Title: Homo sapiens CWF19L2 (CWF19-like protein 2)

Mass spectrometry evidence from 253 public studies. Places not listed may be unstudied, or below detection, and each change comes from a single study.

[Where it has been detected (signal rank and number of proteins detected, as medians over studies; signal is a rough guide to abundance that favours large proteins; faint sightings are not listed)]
KBM-7 cells: #1200 of 7500 (1 study)
HaCaT cells (Homo sapiens with Human alphaherpesvirus 1): #1500 of 5800 (1 study)
JJN-3 cells: #1900 of 8400 (1 study)
RC-K8 cells: #1900 of 7800 (1 study)
NALM-6 cells: #2000 of 8100 (1 study)
NCI-H929 cells: #2000 of 8500 (1 study)
OCI-Ly1 cells: #2000 of 7900 (1 study)
trophectoderm-like cells: #2300 of 8600 (1 study)
embryoid bodies: #2300 of 7200 (1 study)
cervical squamous cell carcinoma cells: #2100 of 6300 (1 study)
HT-29 cells: #2600 of 9100 (3 studies, 1900 to 6500)
HL-60 cells: #2100 of 5900 (1 study)
cultured cancer cells: #2600 of 8300 (1 study)
22Rv1 cells: #2400 of 6700 (3 studies, 1800 to 4900)
T-REx-293 cells: #2800 of 8900 (1 study)
liver spheroids: #2300 of 5900 (1 study)
OCI-AML2 cells: #1700 of 2700 (1 study)
T-ALL cells: #2900 of 7500 (1 study)
EGI-1 cells: #2600 of 5800 (1 study)
embryonic stem cells: #3300 of 9300 (2 studies, 2900 to 3700)
VCaP cells: #2800 of 6300 (2 studies, 2700 to 2900)
Kasumi-1 cells: #1900 of 3000 (1 study)
MOLT-4 cells: #2500 of 5000 (1 study)
iPSC-derived neurons: #3200 of 7500 (2 studies, 2700 to 3700)
RCC4 cells: #2900 of 6300 (1 study)
K029A cells: #3000 of 6600 (1 study)
CD34+ hematopoietic stem/progenitor cells: #3100 of 7000 (1 study)
UM-UC-3 cells: #2800 of 5200 (1 study)
MAST109 cells: #3600 of 8700 (1 study)
Caco-2 cells (Homo sapiens with Severe acute respiratory syndrome coronavirus 2): #3000 of 6100 (2 studies, 2600 to 3400)
D283 Med cells: #3800 of 9600 (1 study)
K562 cells: #3300 of 7000 (9 studies, middle half 3100 to 4700)
NCI-H1568 cells: #3400 of 7200 (1 study)
Mast97 cells: #3700 of 8700 (1 study)
HEK293T cells: #3400 of 7100 (20 studies, middle half 2600 to 4600)
SW1990 cells: #3400 of 7000 (1 study)
RKO cells: #3500 of 7300 (3 studies, 1600 to 5100)
Caco-2 cells: #3100 of 5800 (2 studies, 2900 to 3400)
H460 cells: #3400 of 6500 (1 study)
HaCaT cells: #3900 of 8400 (3 studies, 1500 to 5400)
Ewing sarcoma cells: #3600 of 7300 (1 study)
HAP1 cells: #3600 of 7200 (6 studies, 2200 to 4500)
JeKo-1 cells: #3200 of 5500 (1 study)
SEM cells: #3800 of 8100 (1 study)
SUM159PT cells: #3500 of 6800 (2 studies, 3100 to 3900)
Jurkat cells: #3700 of 7500 (5 studies, 2200 to 5900)
HFFF-TERT fibroblasts (Homo sapiens with human cytomegalovirus): #3700 of 7300 (1 study)
HLE-B3 cells: #3000 of 4600 (1 study)
induced pluripotent stem cells: #3900 of 7700 (10 studies, middle half 2400 to 4200)
KG-1a cells: #3400 of 6000 (1 study)
OVCAR-8 cells: #3600 of 6600 (1 study)
Hep3B2.1-7 cells: #3600 of 6600 (1 study)
Ishikawa cells: #3700 of 6800 (1 study)
SH-SY5Y cells: #4300 of 9400 (5 studies, 3500 to 6400)
SW620 cells: #3800 of 7200 (2 studies, 2800 to 4800)
KCNR cells: #4200 of 8700 (1 study)
MV4-11 cells: #3000 of 4300 (3 studies, 890 to 6000)
LNCaP cells: #4000 of 7700 (2 studies, 2400 to 5600)
prostate cancer cells: #4200 of 8400 (2 studies, 2600 to 5700)
Calu-3 cells (Homo sapiens with Severe acute respiratory syndrome coronavirus 2): #3900 of 7400 (1 study)
Calu-3 cells: #3900 of 7400 (1 study)
TIG-3 cells: #3700 of 6700 (1 study)
memory T cells: #3400 of 5500 (1 study)
HepG2 cells: #4200 of 8200 (7 studies, 1200 to 6400)
renal proximal tubular epithelial cells (Homo sapiens with BK polyomavirus): #4000 of 7500 (1 study)
urothelial cells (Homo sapiens with BK polyomavirus): #4000 of 7500 (1 study)
renal proximal tubular epithelial cells: #4000 of 7500 (1 study)
urothelial cells: #4000 of 7500 (1 study)
U937 cells: #4000 of 7300 (1 study)
HEK293T cells (Homo sapiens with Severe acute respiratory syndrome coronavirus 2): #3400 of 5200 (1 study)
MDA-MB-468 cells: #4900 of 11000 (1 study)
MD55A3 cells: #4100 of 7700 (1 study)
LM2 cells: #4100 of 7400 (1 study)
CD4+CCR6+ T cells: #3400 of 5000 (1 study)
HT-1080 cells: #4400 of 8500 (2 studies, 4300 to 4600)
testis: #3700 of 5700 (1 study)
VL-17A cells: #3800 of 6100 (1 study)
LS174T cells: #3700 of 6000 (1 study)
RPMI-8226 cells: #3800 of 6200 (2 studies, 2700 to 4900)
A549 cells (Homo sapiens with Simian adenovirus Y25 with Severe acute respiratory syndrome coronavirus 2): #3900 of 6400 (1 study)
U2OS cells: #4300 of 7800 (6 studies, 3600 to 6700)
SK-N-BE(2) cells (Homo sapiens with Human alphaherpesvirus 3): #3700 of 5600 (1 study)
Huh7 cells (Homo sapiens with MERS coronavirus): #4100 of 6900 (1 study)
cancer cell lines: #4100 of 6900 (2 studies, 3900 to 4300)
SNU-423 cells: #4000 of 6600 (1 study)
Hs 578T cells: #3600 of 5500 (1 study)
SW480 cells: #4400 of 7900 (5 studies, 3200 to 5800)
TEX cells: #4100 of 6800 (1 study)
A375 cells: #4400 of 8000 (4 studies, 3800 to 5300)
293T cells (Homo sapiens with Severe acute respiratory syndrome coronavirus 2): #4300 of 7600 (1 study)
naive T cells: #3600 of 5400 (1 study)
AML cells: #3700 of 5700 (1 study)
MM.1S cells: #4200 of 7000 (3 studies, 2700 to 4800)
A673 cells: #3800 of 5900 (2 studies, 3500 to 4100)
293T cells: #4300 of 7600 (1 study)
A549 cells: #4300 of 7400 (5 studies, 3800 to 5300)
Ramos cells: #4100 of 6800 (1 study)
Huh7 cells (Homo sapiens with Severe acute respiratory syndrome coronavirus 2): #4400 of 7600 (1 study)
HEK293 cells: #4300 of 7400 (18 studies, middle half 3500 to 4700)
LP-1 cells: #4500 of 8100 (1 study)
iPSC-derived cardiomyocytes: #4700 of 8600 (2 studies, 3600 to 5700)
SNU-C5 cells (Homo sapiens with Escherichia coli): #4800 of 9100 (1 study)
Flp-In T-REx 293 cells: #4600 of 8300 (1 study)
HCT116 cells: #4500 of 7800 (4 studies, 4000 to 6300)
BLM cells: #4400 of 7700 (1 study)
osteosarcoma cells: #4300 of 7100 (1 study)
A549 cells (Homo sapiens with Influenza A virus): #4700 of 8600 (1 study)
BT-20 cells: #4600 of 8100 (1 study)
foreskin fibroblasts: #4300 of 7200 (1 study)
SK-N-BE(2) cells: #4100 of 6600 (2 studies, 3800 to 4500)
SNU-C5 cells: #4600 of 8000 (1 study)
PC-3 cells: #4600 of 7900 (2 studies, 3200 to 6000)
MIA PaCa-2 cells: #4300 of 7000 (3 studies, 2900 to 5700)
CD4+ T cells: #4500 of 7700 (1 study)
PANC-1 cells: #4800 of 8500 (2 studies, 4500 to 5100)
Huh7 cells: #4800 of 8200 (5 studies, 4000 to 5100)
metastatic pancreatic ductal adenocarcinoma tumor: #4400 of 7000 (1 study)
neural progenitor cells: #4600 of 7500 (2 studies, 4200 to 5000)
HFFF-TERT fibroblasts (Homo sapiens with Human betaherpesvirus 5): #4400 of 7000 (2 studies, 3700 to 5200)
hESC-derived organoids: #4500 of 7200 (1 study)
mesenchymal stem cells: #4500 of 7200 (2 studies, 4300 to 4700)
lymphoma cell lines: #5100 of 9100 (1 study)
HMC3 cells: #4800 of 8100 (2 studies, 4700 to 4900)
T47D cells: #4100 of 5900 (3 studies, 2200 to 4700)
MM6 cells: #4100 of 5900 (1 study)
giant cell tumor of bone cells: #4500 of 7000 (1 study)
Mono-Mac-6 cells: #4200 of 6000 (1 study)
proximal tubular epithelial cells: #4300 of 6400 (1 study)
THP-1 cells: #4500 of 7100 (1 study)
MDA-MB-231 cells: #5200 of 9300 (5 studies, 3200 to 6300)
KYSE-270 cells: #4900 of 8300 (1 study)
OVCAR-3 cells: #4700 of 7300 (1 study)
MEL202 R625G-DEG cells: #4800 of 7900 (1 study)
SU.86.86 cells: #4900 of 7900 (1 study)
OPM-2 cells: #4900 of 8100 (1 study)
NCI-H1975 cells: #4900 of 7900 (1 study)
Huh7 cells (Homo sapiens with SARS coronavirus): #4400 of 6500 (1 study)
1321N1 cells: #5700 of 11000 (1 study)
NB1 cells: #5100 of 8300 (2 studies, 3500 to 6600)
LPS141 cells: #4500 of 6600 (1 study)
induced neurons: #5000 of 7800 (2 studies, 3100 to 6800)
QBI-293 cells: #4700 of 7000 (1 study)
bone marrow mesenchymal stem cells: #4800 of 7100 (1 study)
EBC-1 cells: #4800 of 7100 (1 study)
MCF7 and T47D cells: #4900 of 7400 (1 study)
A2780 cells: #4900 of 7300 (1 study)
iPSC-derived neuronal cells: #5000 of 7600 (1 study)
fibroblasts (Homo sapiens with Murine respirovirus): #4900 of 7300 (1 study)
iPSC-derived retinal pigment epithelium: #5000 of 7600 (1 study)
SK-MEL-28 cells: #6000 of 11000 (1 study)
OV81.2 cells: #4900 of 7200 (1 study)
fibroblasts: #5000 of 7300 (1 study)
OV231 cells: #4900 of 7200 (1 study)
colon organoids: #5000 of 7400 (1 study)
mobilized peripheral blood CD34+ cells: #5500 of 8300 (1 study)
SK-MEL-147 cells: #5400 of 8000 (1 study)
ARPE-19 cells: #5600 of 8300 (1 study)
kidney tubular epithelial cells: #5900 of 9200 (1 study)
DLD-1 cells: #6000 of 9300 (2 studies, 5800 to 6200)
LS180 cells: #6500 of 11000 (1 study)
HEK293 Flp-In cells: #5900 of 8400 (1 study)
NCI-H660 cells: #6600 of 9500 (1 study)
Merkel cell carcinoma xenograft tumor (Homo sapiens with Mus musculus): #7100 of 11000 (1 study)

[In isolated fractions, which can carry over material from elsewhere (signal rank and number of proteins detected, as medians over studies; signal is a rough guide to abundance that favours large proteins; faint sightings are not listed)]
Huh7 cells, nucleus: #1100 of 4200 (1 study)

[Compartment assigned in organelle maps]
nucleus: U2OS cells, NCI-H1568 cells, NCI-H1975 cells, NCI-H2009 cells, NCI-H727 cells, Flp-In 293 cells, HEK293 cells, CFBE41o- cells

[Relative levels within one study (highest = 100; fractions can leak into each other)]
T47D cells 100, CAL-51 cells 83, BT-20 cells 81, HCC38 cells 78, down to HCC1419 cells 55
embryoid bodies 100, induced pluripotent stem cells 100, foreskin fibroblasts 39
HEK293T cells 100, U2OS cells 62, RPE1 cells 49, HCT116 cells 45
SW1990 cells 100, Panc 10.05 cells 33, MIA PaCa-2 cells 31, PANC-1 cells 25, down to AsPC-1 cells 10
fractions of neural stem cells: nucleus 100, whole 59, cytosol 49

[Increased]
human induced pluripotent stem cells 201B7 vs human dermal fibroblasts HDF1388 in culture | iPSC 201B7 vs parental dermal fibroblasts | 2.2-fold (n=3)
human K029A melanoma cells | chronic BRAF-inhibitor resistant vs parental, both DMSO-treated | 1.3-fold (n=3)
early-stage non-small cell lung cancer tumours | large cell neuroendocrine carcinoma vs adenocarcinoma | 1.3-fold (n=10)
human PaTu-8902 pancreatic cancer cells | 5 uM brequinar (7 days) vs DMSO | 1.4-fold (n=3)
human RPE1 cells arrested in G1 with palbociclib | palbociclib alone (enlarged) vs palbociclib plus Torin1 for 6 days | 1.7-fold (n=3)

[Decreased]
human A549-ACE2 cells | SARS-CoV-2 infection (24 h) vs uninfected | 1.3-fold (n=2)
primary B cells isolated from human peripheral blood and cultured | EBV infection (4 days) vs uninfected | 1.7-fold (n=3)
primary B cells isolated from human peripheral blood and cultured | EBV infection (7 days) vs uninfected | 1.9-fold (n=3)
primary B cells isolated from human peripheral blood and cultured | EBV infection (14 days) vs uninfected | 1.9-fold (n=3)
primary B cells isolated from human peripheral blood and cultured | EBV infection (28 days) vs uninfected | 1.9-fold (n=3)
human CD4+ T cells infected in vitro with wild-type HIV-1 | tazemetostat vs DMSO, wild-type HIV-1 infection | 1.6-fold (n=6)
10-week cortical organoids differentiated from human induced pluripotent stem cells vs human induced pluripotent stem cells (UCLiOO017-A-1 line) | cortical organoids (IDMA medium) vs undifferentiated iPSCs | quantified only in iPSC (n=3)
human HEK293T cells | cysteine-free medium vs complete medium (24 h) | 1.5-fold (n=4)
human HEK293T cells | MG132 vs DMSO in cysteine-free medium | 1.7-fold (n=4)
NP-40-insoluble fraction of human IMR90 lung fibroblasts | replicative senescent vs proliferative, both ATP-supplemented | 2.1-fold (n=4)
NP-40-soluble fraction of human IMR90 lung fibroblasts | replicative senescent vs proliferative | 1.8-fold (n=4)
NP-40-soluble fraction of human IMR90 lung fibroblasts | replicative senescent vs proliferative, both ATP-supplemented | 1.8-fold (n=4)
proliferative early-passage human IMR90 lung fibroblasts | serum starvation (0.01% FBS, 1 day) vs complete medium | 2-fold (n=3)
induced hepatocytes differentiated from human iPSCs in culture vs human induced pluripotent stem cells | induced hepatocytes vs iPSCs, both control | 1.7-fold (n=5)
H9 human embryonic stem cells differentiating into induced neurons by NGN2 induction | day 1 vs day 0 of neuronal differentiation | 1.6-fold (n=2)
H9 human embryonic stem cells differentiating into induced neurons by NGN2 induction | day 2 vs day 0 of neuronal differentiation | 1.7-fold (n=2)
H9 human embryonic stem cells differentiating into induced neurons by NGN2 induction | day 6 vs day 0 of neuronal differentiation | 1.6-fold (n=2)
H9 human embryonic stem cells differentiating into induced neurons by NGN2 induction | day 8 vs day 0 of neuronal differentiation | 2.4-fold (n=2); this study has 2 more such comparisons
human iPSC-derived cells carrying doxycycline-inducible NGN2, cultured feeder-free | day 7 of neuronal induction vs undifferentiated iPSCs | 2.7-fold (n=3)
human iPSC-derived cells carrying doxycycline-inducible NGN2, cultured feeder-free | day 14 of neuronal induction vs undifferentiated iPSCs | 2.9-fold (n=3)
human iPSC-derived cardiomyocytes | day 60 vs day 5 of maturation, wild type | 16-fold (n=3)
human iPSC-derived cardiomyocytes | day 60 vs day 5 of maturation, cTnC D65A mutant | 8.4-fold (n=3)
human iPSC-derived endothelial cells vs human induced pluripotent stem cells | iPSC-derived endothelial cells (day 21) vs undifferentiated iPSCs | 2.6-fold (n=3)
human induced pluripotent stem cells differentiated into keratinocytes in culture | day 17 of differentiation vs day 0 | 2.1-fold (n=5)
human KOLF2.1J iPSCs differentiated into neurons in culture | day 10 of neuronal differentiation vs undifferentiated iPSCs | 3-fold (n=5)
human KOLF2.1J iPSCs differentiated into neurons in culture | day 14 of neuronal differentiation vs undifferentiated iPSCs | 3.4-fold (n=5)
human KOLF2.1J iPSCs differentiated into neurons in culture | day 21 of neuronal differentiation vs undifferentiated iPSCs | 3.5-fold (n=5)
human Ff-I01 iPSCs differentiated into hepatocyte-like cells in 2D culture | day 13 of differentiation vs day 0 iPSCs | 1.6-fold (n=3)
human Ff-I01 iPSCs differentiated into hepatocyte-like cells in 2D culture | day 17 of differentiation vs day 0 iPSCs | 2.2-fold (n=2)
human Ff-I01 iPSCs differentiated into hepatocyte-like cells in 2D culture | day 21 of differentiation vs day 0 iPSCs | 2.5-fold (n=3)
NP-40-soluble proteins of human K562 cells | heat shock (0 h recovery) vs mock shock | 1.3-fold (n=3)
NP-40-soluble proteins of human K562 cells | heat shock (1 h recovery) vs mock shock | 1.4-fold (n=3)
lysosomes isolated by Lyso-IP from human K562 CRISPRi cells (total lysosomal extract) | ATP6V1E1 knockdown vs non-targeting control | 3.9-fold (n=3)
human LNCaP cells grown in charcoal-stripped serum medium | 10 nM R1881 vs ethanol vehicle | 1.7-fold (n=3)
human MDA-MB-231 breast cancer cells | palbociclib (7 days) vs DMSO, in serum-containing medium | 2.2-fold (n=2)
human MDA-MB-231 breast cancer cells | palbociclib (7 days) vs DMSO, serum-free medium for the last 24 h | 1.7-fold (n=3)
human pancreatic ductal adenocarcinoma cells | sotorasib (5 days) vs DMSO | 1.6-fold (n=3)
pancreatic cells differentiated in vitro from human embryonic stem cell line HUES8 | day 59 duct-like organoids vs day 13 pancreatic progenitors | 1.4-fold (n=3)
human ReNcell neural stem cells differentiated into neurons | day 3 vs day 0 of neuronal induction, 2D culture | 1.4-fold (n=2)
human ReNcell neural stem cells differentiated into neurons | day 18 vs day 0 of neuronal induction, 2D culture | 1.5-fold (n=2)
human ReNcell neural stem cells differentiated into neurons | day 8 vs day 0 of neuronal induction, 3D culture | 1.4-fold (n=2)
human ReNcell neural stem cells differentiated into neurons | day 18 vs day 0 of neuronal induction, 3D culture | 1.4-fold (n=2)
human SEM B-cell acute lymphoblastic leukemia cells carrying an auxin-inducible degron on CTCF | CTCF degradation by IAA (24 h) vs untreated | 1.3-fold (n=3)
human SEM B-cell acute lymphoblastic leukemia cells carrying an auxin-inducible degron on CTCF | CTCF degradation by IAA (48 h) vs untreated | 1.5-fold (n=3)
human SH-SY5Y neuroblastoma cells | differentiation for 10 days vs undifferentiated, wild type | 2-fold (n=3)
intact dorsal forebrain-enriched telencephalic organoids grown from human H9 embryonic stem cells | day 60 vs day 40 | 1.3-fold (n=3)
intact dorsal forebrain-enriched telencephalic organoids grown from human H9 embryonic stem cells | day 90 vs day 60 | 1.4-fold (n=3)
human U2OS osteosarcoma cells | Nutlin-3a (24 h) vs DMSO, in RFX7 knock-out cells | 1.6-fold (n=10)

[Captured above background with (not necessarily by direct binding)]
streptavidin pull-downs of biotinylated proteins from human AD-293 cells transiently expressing BirA* fusions, grown with biotin | BirA*-TLK2 pull-down vs BirA* alone | 4.5-fold (n=9)
BioID proximity-labeling pull-downs from human Flp-In T-REx 293 cells | BirA-ADAR1 p110 vs BirA-GFP, both poly(I:C) treated | quantified only in p110 poly(I:C) (n=3)
streptavidin pull-downs of biotinylated proteins from human HEK293 Flp-In T-REx cells expressing FLAG-TurboID constructs | full-length RNPS1-TurboID vs NLS-TurboID control | quantified only in RNPS1 full-length (n=4)
streptavidin pull-downs of biotinylated proteins from human HEK293 Flp-In T-REx cells expressing FLAG-TurboID constructs | RNPS1 C-terminal deletion-TurboID vs NLS-TurboID control | quantified only in RNPS1 DelC (n=4)
streptavidin pull-downs of biotinylated proteins from human HEK293 Flp-In T-REx cells expressing Myc-UltraID constructs | full-length RNPS1-UltraID vs NLS-UltraID control | quantified only in RNPS1 full-length (n=4)
streptavidin pull-downs from human HEK293 cells | tLT330-BirA*Flag pull-down vs BirA*Flag alone | 3.1-fold (n=3)
anti-FLAG pull-downs from human Flp-In T-REx HEK-293 cells expressing BirA-FLAG-GATAD1 | GATAD1 S102P pull-down vs non-induced control | 2-fold (n=3)
streptavidin pull-downs from human U2OS cell lines stably expressing TurboID constructs | TurboID-PML wild type vs TurboID alone | quantified only in PML WT (n=3)
streptavidin pull-downs from human U2OS cell lines stably expressing TurboID constructs | TurboID-PML 3MAS mutant vs TurboID alone | quantified only in PML 3MAS (n=3)
streptavidin pull-downs from human U2OS cell lines stably expressing TurboID constructs | TurboID-PML wild type vs TurboID alone, both with arsenic trioxide | quantified only in PML WT ATO (n=3)

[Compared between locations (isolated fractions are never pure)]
Homo sapiens | fibroblasts vs iPSCs | 2.5-fold lower (n=3)
Homo sapiens | foreskin fibroblasts vs H9 embryonic stem cells | 1.4-fold lower (n=3)
Homo sapiens HEK293F cells | nuclear fraction vs cytoplasmic fraction | quantified only in nucleus input (n=4)
Homo sapiens | HepG2 cells vs PH5CH hepatocytes | 1.7-fold higher (n=3)
Homo sapiens | HUVECs vs iPSCs | 3.8-fold lower (n=3)
human neural stem cells | nucleus vs whole cell input | 1.7-fold higher (n=4)
human neural stem cells | nucleus vs cytosol | 2-fold higher (n=4)

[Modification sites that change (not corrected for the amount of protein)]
K295 acetylation (Q2TBE0): human HAP1 cells | HDAC3 knockout with catalytically inactive HDAC3 vs wild type | 1.4-fold higher (n=3)
S479 phosphorylation (Q2TBE0): human cardiac myocytes (HCM) in culture | 10% serum (10 min) vs untreated | 6.2-fold higher (n=4)
S479 phosphorylation (Q2TBE0): human HMEC-1 microvascular endothelial cells | calcium ionophore-derived EVs (30 min) vs PBS | 1.7-fold lower (n=3)
S479 phosphorylation (Q2TBE0): human SW-480 colorectal adenocarcinoma cells | LB-100 (4 µM, 12 h) vs untreated | quantified only in untreated (n=4)
S484 phosphorylation (Q2TBE0): human ML-1 cells | 10% serum (10 min) vs untreated | 11-fold higher (n=4)
T562 phosphorylation (Q2TBE0): human BL-2 Burkitt lymphoma cells | 30 min anti-IgM stimulation vs unstimulated, both with DMSO solvent | 1.9-fold lower (n=2)